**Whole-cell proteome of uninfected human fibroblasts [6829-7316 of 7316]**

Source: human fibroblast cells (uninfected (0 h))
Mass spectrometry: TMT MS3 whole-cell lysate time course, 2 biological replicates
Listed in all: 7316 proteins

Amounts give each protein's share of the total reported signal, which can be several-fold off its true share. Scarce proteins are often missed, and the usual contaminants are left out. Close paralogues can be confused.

rank	gene name	protein name	share (ppm)
6829	SPEG	Striated muscle preferentially expressed protein kinase	12
6830	GPATCH2L	G patch domain-containing protein 2-like	12
6831	METTL25	Probable methyltransferase-like protein 25	12
6832	ANKRD31	Ankyrin repeat domain-containing protein 31	12
6833	PPP3CC	Serine/threonine-protein phosphatase 2B catalytic subunit gamma isoform	12
6834	NOMO1	BOS complex subunit NOMO1	12
6835	PRKD3	Serine/threonine-protein kinase D3	12
6836	ARL6	ADP-ribosylation factor-like protein 6	11
6837	LBH	Protein LBH	11
6838	SIVA1	Apoptosis regulatory protein Siva	11
6839	FAM8A1	Protein FAM8A1	11
6840	ERAL1	GTPase Era, mitochondrial	11
6841	ATPAF2	ATP synthase mitochondrial F1 complex assembly factor 2	11
6842	KATNA1	Katanin p60 ATPase-containing subunit A1	11
6843	CEP295	Centrosomal protein of 295 kDa	11
6844	EMILIN2	EMILIN-2	11
6845	CIBAR1	CBY1-interacting BAR domain-containing protein 1	11
6846	TBC1D8	TBC1 domain family member 8	11
6847	POLK	DNA polymerase kappa	11
6848	JAK3	Tyrosine-protein kinase JAK3	11
6849	CDK8	Cyclin-dependent kinase 8	11
6850	SLC37A4	Glucose-6-phosphate exchanger SLC37A4	11
6851	TDP2	Tyrosyl-DNA phosphodiesterase 2	11
6852	POC5	Centrosomal protein POC5	11
6853	YIPF6	Protein YIPF6	11
6854	CAPS	Calcyphosin	11
6855	BRPF3	Bromodomain and PHD finger-containing protein 3	11
6856	HAUS1	HAUS augmin-like complex subunit 1	11
6857	IFITM3	Interferon-induced transmembrane protein 3	11
6858	CA5B	Carbonic anhydrase 5B, mitochondrial	11
6859	KIF18B	Kinesin-like protein KIF18B	11
6860	TBC1D20	TBC1 domain family member 20	11
6861	OSCP1	Protein OSCP1	11
6862	HSPB6	Heat shock protein beta-6	11
6863	TMX4	Thioredoxin-related transmembrane protein 4	11
6864	TXN2	Thioredoxin, mitochondrial	11
6865	REEP2	Receptor expression-enhancing protein 2	11
6866	SREBF2	Sterol regulatory element-binding protein 2	11
6867	CARD9	Caspase recruitment domain-containing protein 9	11
6868	PRR5L	Proline-rich protein 5-like	11
6869	TMEM94	Transmembrane protein 94	11
6870	ULK1	Serine/threonine-protein kinase ULK1	11
6871	SAPCD2	Suppressor APC domain-containing protein 2	11
6872	HERC6	Probable E3 ubiquitin-protein ligase HERC6	11
6873	FHIP1B	FHF complex subunit HOOK-interacting protein 1B	11
6874	BMI1	Polycomb complex protein BMI-1	11
6875	ACD	Adrenocortical dysplasia protein homolog	11
6876	PTCD1	Pentatricopeptide repeat-containing protein 1, mitochondrial	11
6877	ACOT8	Acyl-coenzyme A thioesterase 8	11
6878	RAB3A	Ras-related protein Rab-3A	11
6879	MAN2A2	Alpha-mannosidase 2x	11
6880	MED25	Mediator of RNA polymerase II transcription subunit 25	11
6881	GINS1	DNA replication complex GINS protein PSF1	11
6882	HAUS4	HAUS augmin-like complex subunit 4	11
6883	FCSK	L-fucose kinase	11
6884	REL	Proto-oncogene c-Rel	11
6885	FAM118A	Protein FAM118A	11
6886	MFAP2	Microfibrillar-associated protein 2	11
6887	EXOSC4	Exosome complex component RRP41	11
6888	COX6A1	Cytochrome c oxidase subunit 6A1, mitochondrial	11
6889	BMPER	BMP-binding endothelial regulator protein	11
6890	GATA2	Endothelial transcription factor GATA-2	11
6891	WDCP	WD repeat and coiled-coil-containing protein	11
6892	POMT1	Protein O-mannosyl-transferase 1	11
6893	TOPBP1	DNA topoisomerase 2-binding protein 1	11
6894	BBC3	Bcl-2-binding component 3, isoforms 1/2	11
6895	TAF8	Transcription initiation factor TFIID subunit 8	11
6896	CSNK1G1	Casein kinase I isoform gamma-1	11
6897	ELAVL4	ELAV-like protein 4	11
6898	TSPAN15	Tetraspanin-15	11
6899	SCARA3	Scavenger receptor class A member 3	11
6900	C1orf21	Uncharacterized protein C1orf21	11
6901	C1GALT1C1	C1GALT1-specific chaperone 1	11
6902	EID1	EP300-interacting inhibitor of differentiation 1	11
6903	ARL6IP4	ADP-ribosylation factor-like protein 6-interacting protein 4	11
6904	TTC12	Tetratricopeptide repeat protein 12	11
6905	BCOR	BCL-6 corepressor	11
6906	SNX24	Sorting nexin-24	11
6907	TIMP1	Metalloproteinase inhibitor 1	11
6908	ATP11A	Phospholipid-transporting ATPase IH	11
6909	PLPPR4	Phospholipid phosphatase-related protein type 4	11
6910	CAPRIN2	Caprin-2	11
6911	TMEM120B	Transmembrane protein 120B	11
6912	KRCC1	Lysine-rich coiled-coil protein 1	11
6913	TMUB2	Transmembrane and ubiquitin-like domain-containing protein 2	11
6914	MDK	Midkine	10
6915	CYBC1	Cytochrome b-245 chaperone 1	10
6916	ASF1B	Histone chaperone ASF1B	10
6917	TENT4A	Terminal nucleotidyltransferase 4A	10
6918	ARNT2	Aryl hydrocarbon receptor nuclear translocator 2	10
6919	USP9Y	Ubiquitin carboxyl-terminal hydrolase 9Y	10
6920	VWF	von Willebrand factor	10
6921	DIS3L	DIS3-like exonuclease 1	10
6922	MED13L	Mediator of RNA polymerase II transcription subunit 13-like	10
6923	UBOX5	RING finger protein 37	10
6924	TRAPPC14	Trafficking protein particle complex subunit 14	10
6925	MAX	Protein max	10
6926	ZNF469	Zinc finger protein 469	10
6927	ZFP36	mRNA decay activator protein ZFP36	10
6928	GTF2H5	General transcription factor IIH subunit 5	10
6929	SHC4	SHC-transforming protein 4	10
6930	RAB36	Ras-related protein Rab-36	10
6931	DYNC2I1	Cytoplasmic dynein 2 intermediate chain 1	10
6932	DAZAP2	DAZ-associated protein 2	10
6933	MID2	Probable E3 ubiquitin-protein ligase MID2	10
6934	FUCA2	Plasma alpha-L-fucosidase	10
6935	NOL4L	Nucleolar protein 4-like	10
6936	UBE2Q2	Ubiquitin-conjugating enzyme E2 Q2	10
6937	MYADM	Myeloid-associated differentiation marker	10
6938	ATP10D	Phospholipid-transporting ATPase VD	10
6939	DNMT3A	DNA (cytosine-5)-methyltransferase 3A	10
6940	NOCT	Nocturnin	10
6941	CLK1	Dual specificity protein kinase CLK1	10
6942	PARS2	Probable proline--tRNA ligase, mitochondrial	10
6943	SPPL2B	Signal peptide peptidase-like 2B	10
6944	PPP2R3B	Serine/threonine-protein phosphatase 2A regulatory subunit B'' subunit beta	10
6945	SLC35C2	Solute carrier family 35 member C2	10
6946	PGGHG	Protein-glucosylgalactosylhydroxylysine glucosidase	10
6947	DPM3	Dolichol-phosphate mannosyltransferase subunit 3	10
6948	ATP6V1G2	V-type proton ATPase subunit G 2	10
6949	SNAP25	Synaptosomal-associated protein 25	10
6950	ERRFI1	ERBB receptor feedback inhibitor 1	10
6951	PLP2	Proteolipid protein 2	10
6952	ZNF316	Zinc finger protein 316	10
6953	OSBP2	Oxysterol-binding protein 2	10
6954	HAUS7	HAUS augmin-like complex subunit 7	9.9
6955	NDFIP1	NEDD4 family-interacting protein 1	9.9
6956	RAB28	Ras-related protein Rab-28	9.9
6957	CCDC85B	Coiled-coil domain-containing protein 85B	9.9
6958	LRP6	Low-density lipoprotein receptor-related protein 6	9.9
6959	C2orf42	Uncharacterized protein C2orf42	9.9
6960	ZNF746	Zinc finger protein 746	9.9
6961	TRMT44	Probable tRNA (uracil-O(2)-)-methyltransferase	9.9
6962	MAP4K2	Mitogen-activated protein kinase kinase kinase kinase 2	9.9
6963	MAST3	Microtubule-associated serine/threonine-protein kinase 3	9.9
6964	RABIF	Guanine nucleotide exchange factor MSS4	9.8
6965	STS	Steryl-sulfatase	9.8
6966	NRF1	Nuclear respiratory factor 1	9.8
6967	TENT4B	Terminal nucleotidyltransferase 4B	9.8
6968	TM7SF3	Transmembrane 7 superfamily member 3	9.8
6969	ZNF414	Zinc finger protein 414	9.8
6970	PCDHGA4	Protocadherin gamma-A4	9.8
6971	NCOA1	Nuclear receptor coactivator 1	9.8
6972	SNAPC5	snRNA-activating protein complex subunit 5	9.7
6973	FBXW11	F-box/WD repeat-containing protein 11	9.7
6974	DHX34	Probable ATP-dependent RNA helicase DHX34	9.7
6975	CYBA	Cytochrome b-245 light chain	9.7
6976	ZNF689	Zinc finger protein 689	9.7
6977	F10	Coagulation factor X	9.7
6978	FBXL4	F-box/LRR-repeat protein 4	9.7
6979	KAT2A	Histone acetyltransferase KAT2A	9.7
6980	BET1	BET1 homolog	9.6
6981	ARHGAP39	Rho GTPase-activating protein 39	9.6
6982	HERC3	Probable E3 ubiquitin-protein ligase HERC3	9.6
6983	TRPC4AP	Short transient receptor potential channel 4-associated protein	9.6
6984	HMGXB4	HMG domain-containing protein 4	9.6
6985	EIF2AK1	Eukaryotic translation initiation factor 2-alpha kinase 1	9.6
6986	KMT2C	Histone-lysine N-methyltransferase 2C	9.6
6987	MACROD2	ADP-ribose glycohydrolase MACROD2	9.6
6988	KDM4A	Lysine-specific demethylase 4A	9.6
6989	VPS9D1	VPS9 domain-containing protein 1	9.6
6990	PRR14	Proline-rich protein 14	9.6
6991	PITPNM2	Membrane-associated phosphatidylinositol transfer protein 2	9.6
6992	TUSC3	Dolichyl-diphosphooligosaccharide--protein glycosyltransferase subunit TUSC3	9.6
6993	EMP3	Epithelial membrane protein 3	9.5
6994	FNIP1	Folliculin-interacting protein 1	9.5
6995	TFPT	TCF3 fusion partner	9.5
6996	MTBP	Mdm2-binding protein	9.5
6997	GAS7	Growth arrest-specific protein 7	9.5
6998	S100A2	Protein S100-A2	9.5
6999	NAAA	N-acylethanolamine-hydrolyzing acid amidase	9.4
7000	SATB2	DNA-binding protein SATB2	9.4
7001	SNRPD1	Small nuclear ribonucleoprotein Sm D1	9.4
7002	FAM117B	Protein FAM117B	9.4
7003	TMEM208	Transmembrane protein 208	9.4
7004	PCDHB8	Protocadherin beta-8	9.4
7005	YOD1	Ubiquitin thioesterase OTU1	9.4
7006	GEMIN2	Gem-associated protein 2	9.3
7007	GABPB2	GA-binding protein subunit beta-2	9.3
7008	PTDSS2	Phosphatidylserine synthase 2	9.3
7009	AMMECR1L	AMMECR1-like protein	9.3
7010	STK11IP	Serine/threonine-protein kinase 11-interacting protein	9.3
7011	TSR2	Pre-rRNA-processing protein TSR2 homolog	9.3
7012	SUV39H2	Histone-lysine N-methyltransferase SUV39H2	9.3
7013	MRM3	rRNA methyltransferase 3, mitochondrial	9.2
7014	KLF4	Krueppel-like factor 4	9.2
7015	RETREG2	Reticulophagy regulator 2	9.2
7016	LYPD3	Ly6/PLAUR domain-containing protein 3	9.2
7017	TMEM41A	Transmembrane protein 41A	9.1
7018	ELK3	ETS domain-containing protein Elk-3	9.1
7019	B3GNT2	N-acetyllactosaminide beta-1,3-N-acetylglucosaminyltransferase 2	9.1
7020	HOMER1	Homer protein homolog 1	9.1
7021	CCDC102A	Coiled-coil domain-containing protein 102A	9.1
7022	RNF2	E3 ubiquitin-protein ligase RING2	9.1
7023	NUDCD2	NudC domain-containing protein 2	9.1
7024	TXNDC15	Thioredoxin domain-containing protein 15	9.1
7025	CEP63	Centrosomal protein of 63 kDa	9.1
7026	RRAGA	Ras-related GTP-binding protein A	9.1
7027	FBXO33	F-box only protein 33	9
7028	TERF1	Telomeric repeat-binding factor 1	9
7029	TRIM41	E3 ubiquitin-protein ligase TRIM41	9
7030	FAM98C	Protein FAM98C	9
7031	CLIP4	CAP-Gly domain-containing linker protein 4	9
7032	PHAF1	Phagosome assembly factor 1	9
7033	AFAP1L1	Actin filament-associated protein 1-like 1	9
7034	LSM11	U7 snRNA-associated Sm-like protein LSm11	9
7035	EEPD1	Endonuclease/exonuclease/phosphatase family domain-containing protein 1	8.9
7036	B4GALT5	Beta-1,4-galactosyltransferase 5	8.9
7037	ABHD6	Monoacylglycerol lipase ABHD6	8.9
7038	VRK3	Serine/threonine-protein kinase VRK3	8.9
7039	DERPC	Decreased expression in renal and prostate cancer protein	8.8
7040	KIAA1191	Putative monooxygenase p33MONOX	8.8
7041	ZBTB20	Zinc finger and BTB domain-containing protein 20	8.8
7042	NDUFS7	NADH dehydrogenase [ubiquinone] iron-sulfur protein 7, mitochondrial	8.8
7043	CENPL	Centromere protein L	8.8
7044	HECA	Headcase protein homolog	8.8
7045	EPSTI1	Epithelial-stromal interaction protein 1	8.8
7046	IL18	Interleukin-18	8.8
7047	GLCCI1	Glucocorticoid-induced transcript 1 protein	8.8
7048	ARHGAP42	Rho GTPase-activating protein 42	8.8
7049	FBXO11	F-box only protein 11	8.8
7050	CBLL1	E3 ubiquitin-protein ligase Hakai	8.8
7051	PROCR	Endothelial protein C receptor	8.8
7052	RAB11FIP2	Rab11 family-interacting protein 2	8.7
7053	F13A1	Coagulation factor XIII A chain	8.7
7054	KLHL9	Kelch-like protein 9	8.7
7055	RARA	Retinoic acid receptor alpha	8.7
7056	GTF2A1	Transcription initiation factor IIA subunit 1	8.7
7057	BMPR1A	Bone morphogenetic protein receptor type-1A	8.7
7058	STIL	SCL-interrupting locus protein	8.7
7059	C19orf12	Protein C19orf12	8.7
7060	ZBTB3	Zinc finger and BTB domain-containing protein 3	8.7
7061	VPS37C	Vacuolar protein sorting-associated protein 37C	8.6
7062	POC1A	POC1 centriolar protein homolog A	8.6
7063	CRY1	Cryptochrome-1	8.6
7064	PABPN1	Polyadenylate-binding protein 2	8.6
7065	NFKBIE	NF-kappa-B inhibitor epsilon	8.6
7066	MFSD4B	Sodium-dependent glucose transporter 1	8.6
7067	SHROOM1	Protein Shroom1	8.6
7068	RPS6KB2	Ribosomal protein S6 kinase beta-2	8.6
7069	BBLN	Bublin coiled-coil protein	8.5
7070	FYB1	FYN-binding protein 1	8.5
7071	PRXL2C	Peroxiredoxin-like 2C	8.5
7072	CKS1B	Cyclin-dependent kinases regulatory subunit 1	8.5
7073	TMEM63A	Mechanosensitive cation channel TMEM63A	8.5
7074	ZFAND6	AN1-type zinc finger protein 6	8.5
7075	BLTP2	Bridge-like lipid transfer protein family member 2	8.4
7076	WSB2	WD repeat and SOCS box-containing protein 2	8.4
7077	LRRC14	Leucine-rich repeat-containing protein 14	8.4
7078	FOXM1	Forkhead box protein M1	8.3
7079	TOP3A	DNA topoisomerase 3-alpha	8.3
7080	BET1L	BET1-like protein	8.3
7081	PAXIP1	PAX-interacting protein 1	8.3
7082	DPH5	Diphthine methyl ester synthase	8.3
7083	SENP5	Sentrin-specific protease 5	8.3
7084	AMBRA1	Activating molecule in BECN1-regulated autophagy protein 1	8.3
7085	AGTPBP1	Cytosolic carboxypeptidase 1	8.3
7086	CMIP	C-Maf-inducing protein	8.2
7087	BCL7A	B-cell CLL/lymphoma 7 protein family member A	8.2
7088	ZNF185	Zinc finger protein 185	8.2
7089	TRIM14	Tripartite motif-containing protein 14	8.1
7090	VEPH1	Ventricular zone-expressed PH domain-containing protein homolog 1	8.1
7091	CEP76	Centrosomal protein of 76 kDa	8.1
7092	ETV3	ETS translocation variant 3	8.1
7093	WDR25	WD repeat-containing protein 25	8.1
7094	TXNDC11	Thioredoxin domain-containing protein 11	8.1
7095	PEX6	Peroxisomal ATPase PEX6	8
7096	PRXL2B	Prostamide/prostaglandin F synthase	8
7097	WWP1	NEDD4-like E3 ubiquitin-protein ligase WWP1	8
7098	BBS2	BBSome complex member BBS2	8
7099	ATG13	Autophagy-related protein 13	8
7100	DCAF15	DDB1- and CUL4-associated factor 15	8
7101	PGPEP1	Pyroglutamyl-peptidase 1	8
7102	ILRUN	Protein ILRUN	7.9
7103	EXOG	Nuclease EXOG, mitochondrial	7.9
7104	ATP5MF	ATP synthase F(0) complex subunit f, mitochondrial	7.9
7105	ZNF574	Zinc finger protein 574	7.9
7106	LRRC45	Leucine-rich repeat-containing protein 45	7.9
7107	PRMT7	Protein arginine N-methyltransferase 7	7.9
7108	SLC39A11	Zinc transporter ZIP11	7.9
7109	ASB3	Ankyrin repeat and SOCS box protein 3	7.9
7110	CSPP1	Centrosome and spindle pole-associated protein 1	7.9
7111	B3GNT9	UDP-GlcNAc:betaGal beta-1,3-N-acetylglucosaminyltransferase 9	7.8
7112	DGCR6L	Protein DGCR6L	7.8
7113	E2F6	Transcription factor E2F6	7.8
7114	BANP	Protein BANP	7.8
7115	ALPK1	Alpha-protein kinase 1	7.8
7116	PLSCR1	Phospholipid scramblase 1	7.7
7117	ACTR6	Actin-related protein 6	7.7
7118	PLEKHM1	Pleckstrin homology domain-containing family M member 1	7.7
7119	KIF21A	Kinesin-like protein KIF21A	7.6
7120	KIAA1549	UPF0606 protein KIAA1549	7.6
7121	ANTKMT	Adenine nucleotide translocase lysine N-methyltransferase	7.6
7122	CENPO	Centromere protein O	7.6
7123	ARHGAP20	Rho GTPase-activating protein 20	7.6
7124	ZCCHC14	Zinc finger CCHC domain-containing protein 14	7.6
7125	KLHL7	Kelch-like protein 7	7.5
7126	RHPN2	Rhophilin-2	7.5
7127	SP4	Transcription factor Sp4	7.5
7128	CES2	Cocaine esterase	7.5
7129	ZRSR2	U2 small nuclear ribonucleoprotein auxiliary factor 35 kDa subunit-related protein 2	7.5
7130	ARVCF	Splicing regulator ARVCF	7.4
7131	SIRT3	NAD-dependent protein deacetylase sirtuin-3, mitochondrial	7.4
7132	USP12	Ubiquitin carboxyl-terminal hydrolase 12	7.3
7133	PIK3R3	Phosphatidylinositol 3-kinase regulatory subunit gamma	7.2
7134	ZCRB1	Zinc finger CCHC-type and RNA-binding motif-containing protein 1	7.2
7135	GTF3C6	General transcription factor 3C polypeptide 6	7.2
7136	PATJ	InaD-like protein	7.2
7137	RUSC1	AP-4 complex accessory subunit RUSC1	7.2
7138	FBXO21	F-box only protein 21	7.2
7139	NDOR1	NADPH-dependent diflavin oxidoreductase 1	7.2
7140	ALG13	UDP-N-acetylglucosamine transferase subunit ALG13	7.1
7141	KDM5C	Lysine-specific demethylase 5C	7.1
7142	RUSC2	AP-4 complex accessory subunit RUSC2	7.1
7143	PATZ1	POZ-, AT hook-, and zinc finger-containing protein 1	7.1
7144	TFEB	Transcription factor EB	7.1
7145	CORO2B	Coronin-2B	7.1
7146	TRDMT1	tRNA (cytosine(38)-C(5))-methyltransferase	7.1
7147	CDC25B	M-phase inducer phosphatase 2	7.1
7148	BNIP2	BCL2/adenovirus E1B 19 kDa protein-interacting protein 2	7.1
7149	ZDHHC6	Palmitoyltransferase ZDHHC6	7.1
7150	RAB20	Ras-related protein Rab-20	7.1
7151	LRRN3	Leucine-rich repeat neuronal protein 3	7
7152	SALL1	Sal-like protein 1	7
7153	PACS2	Phosphofurin acidic cluster sorting protein 2	7
7154	ABLIM1	Actin-binding LIM protein 1	7
7155	DSEL	Dermatan-sulfate epimerase-like protein	7
7156	CENPS	Centromere protein S	7
7157	SSX2IP	Afadin- and alpha-actinin-binding protein	7
7158	ARHGAP32	Rho GTPase-activating protein 32	7
7159	CFLAR	CASP8 and FADD-like apoptosis regulator	6.9
7160	RWDD2B	RWD domain-containing protein 2B	6.9
7161	SFR1	Swi5-dependent recombination DNA repair protein 1 homolog	6.9
7162	FHIP2B	FHF complex subunit HOOK-interacting protein 2B	6.9
7163	LOXL4	Lysyl oxidase homolog 4	6.9
7164	BARD1	BRCA1-associated RING domain protein 1	6.9
7165	SLC5A3	Sodium/myo-inositol cotransporter	6.9
7166	FOXJ3	Forkhead box protein J3	6.9
7167	SPOCD1	SPOC domain-containing protein 1	6.9
7168	AGPAT2	1-acyl-sn-glycerol-3-phosphate acyltransferase beta	6.8
7169	PDCD2	Programmed cell death protein 2	6.8
7170	SENP2	Sentrin-specific protease 2	6.8
7171	CAMKK1	Calcium/calmodulin-dependent protein kinase kinase 1	6.8
7172	RAB11FIP3	Rab11 family-interacting protein 3	6.8
7173	PNKD	Probable thioesterase PNKD	6.7
7174	MEGF8	Multiple epidermal growth factor-like domains protein 8	6.7
7175	BTBD10	BTB/POZ domain-containing protein 10	6.7
7176	CCND3	G1/S-specific cyclin-D3	6.6
7177	FCF1	rRNA-processing protein FCF1 homolog	6.6
7178	COA8	Cytochrome c oxidase assembly factor 8	6.6
7179	MTNAP1	Mitochondrial nucleoid-associated protein 1	6.6
7180	APOL6	Apolipoprotein L6	6.6
7181	FAM110B	Protein FAM110B	6.6
7182	STC2	Stanniocalcin-2	6.6
7183	ATR	Serine/threonine-protein kinase ATR	6.5
7184	MIS18A	Protein Mis18-alpha	6.5
7185	ALKBH1	Nucleic acid dioxygenase ALKBH1	6.5
7186	ATP6V0C	V-type proton ATPase 16 kDa proteolipid subunit c	6.5
7187	SOD3	Extracellular superoxide dismutase [Cu-Zn]	6.4
7188	NEK3	Serine/threonine-protein kinase Nek3	6.4
7189	ZNF444	Zinc finger protein 444	6.4
7190	MCOLN1	Mucolipin-1	6.4
7191	FASTK	Fas-activated serine/threonine kinase	6.3
7192	RBFA	Putative ribosome-binding factor A, mitochondrial	6.3
7193	FAM43A	Protein FAM43A	6.3
7194	PXDC1	PX domain-containing protein 1	6.3
7195	TMEM106A	Transmembrane protein 106A	6.2
7196	TTC8	Tetratricopeptide repeat protein 8	6.2
7197	TPGS1	Tubulin polyglutamylase complex subunit 1	6.2
7198	MYBL2	Myb-related protein B	6.2
7199	IRAK2	Interleukin-1 receptor-associated kinase-like 2	6.2
7200	TCHP	Trichoplein keratin filament-binding protein	6.1
7201	GGACT	Gamma-glutamylaminecyclotransferase	6.1
7202	VARS2	Valine--tRNA ligase, mitochondrial	6.1
7203	JADE1	Protein Jade-1	6
7204	CCDC8	Coiled-coil domain-containing protein 8	6
7205	TMCO6	Transmembrane and coiled-coil domain-containing protein 6	6
7206	WDTC1	WD and tetratricopeptide repeats protein 1	6
7207	GMIP	GEM-interacting protein	6
7208	HECW1	E3 ubiquitin-protein ligase HECW1	5.9
7209	CC2D2A	Coiled-coil and C2 domain-containing protein 2A	5.9
7210	JAK2	Tyrosine-protein kinase JAK2	5.9
7211	IFNB1	Interferon beta	5.9
7212	GCFC2	Intron Large complex component GCFC2	5.8
7213	RRM2B	Ribonucleoside-diphosphate reductase subunit M2 B	5.8
7214	ARHGDIB	Rho GDP-dissociation inhibitor 2	5.8
7215	NR2F6	Nuclear receptor subfamily 2 group F member 6	5.8
7216	MEIS1	Homeobox protein Meis1	5.8
7217	ITGB1BP1	Integrin beta-1-binding protein 1	5.7
7218	RANGRF	Ran guanine nucleotide release factor	5.7
7219	RAD17	Cell cycle checkpoint protein RAD17	5.7
7220	RBBP8	DNA endonuclease RBBP8	5.7
7221	C1orf226	Uncharacterized protein C1orf226	5.7
7222	PHF8	Histone lysine demethylase PHF8	5.7
7223	EEIG2	EEIG family member 2	5.6
7224	USP46	Ubiquitin carboxyl-terminal hydrolase 46	5.6
7225	NFYA	Nuclear transcription factor Y subunit alpha	5.6
7226	MT-ND5	NADH-ubiquinone oxidoreductase chain 5	5.6
7227	EVA1B	Protein eva-1 homolog B	5.6
7228	FBH1	F-box DNA helicase 1	5.6
7229	KBTBD6	Kelch repeat and BTB domain-containing protein 6	5.6
7230	KIFAP3	Kinesin-associated protein 3	5.6
7231	TMEM222	Transmembrane protein 222	5.5
7232	TMEM59	Transmembrane protein 59	5.4
7233	TSPAN9	Tetraspanin-9	5.4
7234	RUNX2	Runt-related transcription factor 2	5.4
7235	SKP2	S-phase kinase-associated protein 2	5.4
7236	TBKBP1	TANK-binding kinase 1-binding protein 1	5.4
7237	NFATC2IP	NFATC2-interacting protein	5.3
7238	NUDT18	8-oxo-dGDP phosphatase NUDT18	5.3
7239	NAA80	N-alpha-acetyltransferase 80	5.3
7240	DERL1	Derlin-1	5.3
7241	UQCC3	Ubiquinol-cytochrome-c reductase complex assembly factor 3	5.3
7242	SYF2	Pre-mRNA-splicing factor SYF2	5.2
7243	PCGF5	Polycomb group RING finger protein 5	5.1
7244	BTRC	F-box/WD repeat-containing protein 1A	5.1
7245	MRFAP1	MORF4 family-associated protein 1	5.1
7246	RIC8B	Chaperone Ric-8B	5.1
7247	INO80E	INO80 complex subunit E	5.1
7248	PARP10	Protein mono-ADP-ribosyltransferase PARP10	5.1
7249	GTDC1	tRNA-queuosine alpha-mannosyltransferase	5
7250	IFT57	Intraflagellar transport protein 57 homolog	5
7251	SLC41A1	Solute carrier family 41 member 1	5
7252	SIX4	Homeobox protein SIX4	5
7253	PHKA1	Phosphorylase b kinase regulatory subunit alpha, skeletal muscle isoform	5
7254	SNRNP48	U11/U12 small nuclear ribonucleoprotein 48 kDa protein	5
7255	DNAH9	Dynein axonemal heavy chain 9	5
7256	TMEM143	Transmembrane protein 143	5
7257	TIAM2	Rho guanine nucleotide exchange factor TIAM2	4.8
7258	MBLAC1	Metallo-beta-lactamase domain-containing protein 1	4.8
7259	VGLL4	Transcription cofactor vestigial-like protein 4	4.8
7260	TMLHE	Trimethyllysine dioxygenase, mitochondrial	4.8
7261	SECTM1	Secreted and transmembrane protein 1	4.8
7262	QPCTL	Glutaminyl-peptide cyclotransferase-like protein	4.7
7263	POLG	DNA polymerase subunit gamma-1	4.7
7264	MT1X	Metallothionein-1X	4.6
7265	PPP1R15A	Protein phosphatase 1 regulatory subunit 15A	4.6
7266	FEM1A	Protein fem-1 homolog A	4.6
7267	MINDY1	Ubiquitin carboxyl-terminal hydrolase MINDY-1	4.6
7268	SCOC	Short coiled-coil protein	4.6
7269	BCORL1	BCL-6 corepressor-like protein 1	4.5
7270	DUSP1	Dual specificity protein phosphatase 1	4.4
7271	SNAPC3	snRNA-activating protein complex subunit 3	4.3
7272	GLI3	Transcriptional activator GLI3	4.3
7273	NDUFAB1	Acyl carrier protein, mitochondrial	4.3
7274	ZNF268	Zinc finger protein 268	4.2
7275	ERCC8	DNA excision repair protein ERCC-8	4.2
7276	RNF4	E3 ubiquitin-protein ligase RNF4	4.2
7277	NEIL2	Endonuclease 8-like 2	4.1
7278	ANKS6	Ankyrin repeat and SAM domain-containing protein 6	4
7279	VMP1	Vacuole membrane protein 1	4
7280	ADAT1	tRNA-specific adenosine deaminase 1	4
7281	SMIM19	Small integral membrane protein 19	3.9
7282	SNPH	Syntaphilin	3.8
7283	PREX1	Phosphatidylinositol 3,4,5-trisphosphate-dependent Rac exchanger 1 protein	3.7
7284	MIER3	Mesoderm induction early response protein 3	3.7
7285	MINDY4	Probable ubiquitin carboxyl-terminal hydrolase MINDY-4	3.6
7286	NOA1	Nitric oxide-associated protein 1	3.6
7287	TMEM204	Transmembrane protein 204	3.6
7288	BAG4	BAG family molecular chaperone regulator 4	3.6
7289	TUBE1	Tubulin epsilon chain	3
7290	RNF6	E3 ubiquitin-protein ligase RNF6	3
7291	FANCA	Fanconi anemia group A protein	3
7292	STK32B	Serine/threonine-protein kinase 32B	2.9
7293	LSM5	U6 snRNA-associated Sm-like protein LSm5	2.9
7294	BAK1	Bcl-2 homologous antagonist/killer	2.9
7295	KSR1	Kinase suppressor of Ras 1	2.9
7296	LY75	Lymphocyte antigen 75	2.8
7297	RAD54B	DNA repair and recombination protein RAD54B	2.8
7298	POLR2F	DNA-directed RNA polymerases I, II, and III subunit RPABC2	2.6
7299	PRKAA2	5'-AMP-activated protein kinase catalytic subunit alpha-2	2.6
7300	ZNF668	Zinc finger protein 668	2.6
7301	MEST	Mesoderm-specific transcript homolog protein	2.5
7302	KCTD2	BTB/POZ domain-containing protein KCTD2	2.5
7303	PPP1R3G	Protein phosphatase 1 regulatory subunit 3G	2.5
7304	TWNK	Twinkle mtDNA helicase	2.5
7305	TOB2	Protein Tob2	2.2
7306	FAAP100	Fanconi anemia core complex-associated protein 100	1.9
7307	ENTPD7	Ectonucleoside triphosphate diphosphohydrolase 7	1.9
7308	MLLT11	Protein AF1q	1.9
7309	FANCG	Fanconi anemia group G protein	1.7
7310	OIP5	Protein Mis18-beta	1.4
7311	TMEM62	Transmembrane protein 62	1.4
7312	TAF5	Transcription initiation factor TFIID subunit 5	1
7313	SLC7A6OS	Probable RNA polymerase II nuclear localization protein SLC7A6OS	1
7314	SETD1B	Histone-lysine N-methyltransferase SETD1B	0.5
7315	NR2F2	COUP transcription factor 2	0.44
7316	THEMIS2	Protein THEMIS2	0.28